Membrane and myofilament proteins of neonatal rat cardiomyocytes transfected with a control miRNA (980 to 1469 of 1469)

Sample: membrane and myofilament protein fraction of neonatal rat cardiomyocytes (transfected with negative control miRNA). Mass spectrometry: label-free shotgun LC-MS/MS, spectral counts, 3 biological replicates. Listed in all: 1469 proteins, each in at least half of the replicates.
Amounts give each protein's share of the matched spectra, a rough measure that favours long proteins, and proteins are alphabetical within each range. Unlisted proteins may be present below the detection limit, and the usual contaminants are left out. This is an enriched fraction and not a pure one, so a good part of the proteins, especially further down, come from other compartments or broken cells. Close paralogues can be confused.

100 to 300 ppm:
• A0ABK0LRL7 (CCHC-type domain-containing protein)
• Acly
• Aco1
• Acp2
• Acsl5
• Actbl2
• Actr1b
• Afg3l2
• Akap5
• Akr1b1
• Alpl
• Anp32e
• Antxr2
• Anxa3
• Ap1b1
• Apool
• App
• Arf6
• Arhgdia
• Arhgef2
• Arid1a
• Arpc1b
• Arpc5
• Asph
• Atl2
• Atp1a3
• Atp2b4
• Atp6v1e1
• Atp6v1h
• Atp7a
• B2m
• Bag3
• Bag6
• Bax
• Bola1
• Borcs6
• Bpnt1
• Bst2
• Btf3
• Camk2d
• Capns1
• Casq1
• Cast
• Cav1
• Cavin3
• Ccar1
• Ccdc90b
• Cd47
• Cd59
• Cdc5l
• Cdh17
• Cdkn2aip
• Celf1
• Chchd3
• Chmp4b
• Chmp6
• Chp1
• Clcc1
• Clic1
• Clip2
• Clta
• Clybl
• Cmpk1
• Cnbp
• Coa3
• Col14a1
• Col15a1
• Col18a1
• Col5a2
• Copg2
• Cops3
• Cops4
• Coq7
• Cox6a1
• Cryab
• Csnk2a2
• Ctbp1
• Ctbs
• Ctnnbl1
• Cyb5r1
• Cyp1b1
• Dab2
• Dazap1
• Dbt
• Ddah1
• Ddah2
• Ddb1
• Ddx39a
• Dek
• Dhodh
• Dlg1
• Dnm2
• Dock7
• Dpep1
• Dstn
• Dtna
• Dut
• Dync1i2
• Dynlrb1
• Edc4
• Eef1b2
• Eif1a
• Eif2ak2
• Eif3b
• Eif3l
• Eif4a3
• Emb
• Emilin1
• Enah
• Epb41l1
• Epb41l3
• Ephx1
• Epn1
• Eps15l1
• Ergic1
• Erh
• Fahd1
• Fam114a1
• Farp1
• Farsb
• Fdx1
• Fkbp11
• Fkbp15
• Fkbp7
• Fkbp8
• Fxr2
• G3bp2
• G6pdx
• Galns
• Galnt2
• Gatm
• Gba1
• Gcc2
• Gcn1
• Gfm2
• Ggt1
• Glod4
• Gna13
• Golga7
• Golph3
• Gorasp1
• Gpc4
• Gpd1l
• Gpt2_predicted
• Gpx1
• Gpx8
• Gstz1
• Guk1
• Gypc
• H1-5
• Hacl1
• Hdac2
• Hm13
• Hmga1
• Htra1
• Huwe1
• Ier3ip1
• Igf2bp1
• Igtp
• Ikbip
• Ilk
• Ipo5
• Irf2bpl
• Irgm
• Itga3
• Itpa
• Itpr1
• Itsn1
• Jpt2
• Kank2
• Kars1
• Kpna2
• Lamp2
• Lamtor2
• Larp7
• Lmcd1
• Lrrfip1
• Lsm12
• Lsm4
• Ltbp3
• Luzp1
• Man2b1
• Manf
• Map2k1
• Mb
• Mfap1a
• Mgp
• Mia3
• Mlycd
• Mmgt1
• Mmp2
• Mmut
• Mrpl41
• Mrpl46
• Mrpl53
• Mrps14
• Mrps18b
• Mrps22
• Mrps31
• Mx1
• Mycbp
• Myl9
• Myoz2
• Naca
• Naxe
• Ncln
• Ndufa12
• Ndufa5
• Ndufa6
• Ndufa8
• Ndufb7
• Ndufs6-ps1
• Ndufs7
• Notch2
• Npepps
• Nqo1
• Nradd
• Nrp1
• Nudt21
• Nup133
• Nup153
• Nup50
• Nup85
• P3h2
• Pacsin3
• Pafah1b1
• Pak2
• Park7
• Pars2
• Pdap1
• Pdcd6ip
• Pdk3
• Pebp1
• Pex14
• Pi4k2a
• Picalm
• Pin1
• Pkm
• Plaa
• Plrg1
• Pls3
• Pnp
• Pofut2
• Poglut3
• Poldip3
• Polr2a
• Ppfibp1
• Ppif
• Ppp1r12a
• Pptc7
• Prkaca
• Prkcd
• Prpf19
• Prpf3
• Prpf31
• Prrc1
• Psen1
• Psen2
• Psma2
• Psma4
• Psma5
• Psmb1
• Psmb3
• Psmb6
• Psmb8
• Psmd13
• Psmd4
• Psmd5
• Psme1
• Pspc1
• Ptbp3
• Ptgfrn
• Ptgr3
• Ptpn11
• Pycr2
• Pygb
• Pyroxd2
• Q642A4 (UPF0598 protein C8orf82 homolog)
• Q6LED0 (Histone H3.1)
• Q6P769 (Nucleosome assembly protein 1-like 1)
• Qars1
• Qdpr
• Qki
• Rab11fip5
• Rab23
• Rab2b
• Rab5a
• Rabac1
• Rap2a
• Rbfox2
• rCG_19928
• rCG_24640
• rCG_46902
• rCG_49429
• rCG_57450
• rCG_63044
• Rhob
• Rhog
• Rmdn1
• Rnps1
• Rpl13a
• Rpl27a
• Rpl29
• Rpl36
• Rplp1
• Rps15a
• Rps20
• Rps25
• Rps26
• Rps27l
• Rps29
• Rtn1
• Ruvbl1
• Sae1
• Sart3
• Scamp1
• Scamp2
• Sec13
• Sec62
• Selenos
• Serbp1
• Set
• Sf3a2
• Sf3b6
• Sgcd
• Sgpl1
• Sgta
• Sh3gl1
• Sh3glb1
• Sirpa
• Sirt2
• Slc12a7
• Slc25a1
• Slc25a11
• Slc25a12
• Slc25a24
• Slc2a1
• Slc2a13
• Slc7a1
• Smpx
• Smu1
• Sntb2
• Snu13
• Snw1
• Snx1
• Snx5
• Spcs2
• Spr
• Spryd7
• Srsf10
• Srsf2
• Srsf3
• Srsf6
• Ssbp1
• St13
• Stat3
• Stt3b
• Stxbp1
• Sulf2
• Sumf1
• Sumf2
• Sv2a
• Synj2bp
• Taf15
• TAP2C
• Tbl2
• Tgfb1i1
• Timm8b
• Tm9sf4
• Tmem30a
• Tmlhe
• Tmsb10
• Tomm70
• Tor1a
• Tor1aip2
• Tor3a
• Tra2a
• Tst
• Tubb3
• U2surp
• Uba2
• Ube2n
• Ubxn4
• Unc5b
• Uqcc2
• Vamp7
• Vps26b
• Vps29
• Vti1b
• Wdr18
• Xrn2
• Ybx3
• Yjefn3
• Zc3h14
• Zc3h18
• Zfp326
• Zyx

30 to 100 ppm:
• Abcf1
• Acin1
• Acot13
• Acot9
• Aimp1
• Akap1
• Armc10
• Banf1
• C1qtnf5
• Cd151
• Clpx
• Col4a2
• Col6a3
• Coq6
• Coro1b
• Cox17
• Creld1
• Crot
• Cstf2
• Ctdp1
• Dcun1d3
• Dnaja2
• Dnaja3
• Efnb1
• Eif2s3
• Eif3h
• Eif3k
• Eif4e
• Eif4h
• Elp2
• Emc1
• Epha2
• Exoc8
• Fam98b
• Fkbp14
• Fmr1
• Gars1
• Gja1
• Golga3
• Gpi
• Gstk1
• Gtpbp4
• Gys1
• Hgs
• Hspa13
• Itga8
• Itga9
• Jam3
• Kyat3
• Lin7c
• Lnpk
• Lpl
• Lypla1
• Map1a
• Mat2b
• Mcm3
• Metap2
• Micu1
• Mogs
• Mrpl3
• Mrpl52
• Mrps17
• Nifk
• Nppa
• Nup160
• Polr2b
• Psip1
• Psmb5
• Psmd14
• Ptcd3
• Purb
• Rab8a
• Rap2b
• rCG_31129
• Rdx
• S100a4
• Slc27a3
• Slirp
• Snx4
• Srpra
• St6galnac4
• Strn3
• Tapbp
• Tbrg4
• Tgfb2
• Tmem120a
• Tmod1
• Twf1
• Upf1
• Vldlr
• Yes1
• Yipf5
• Ykt6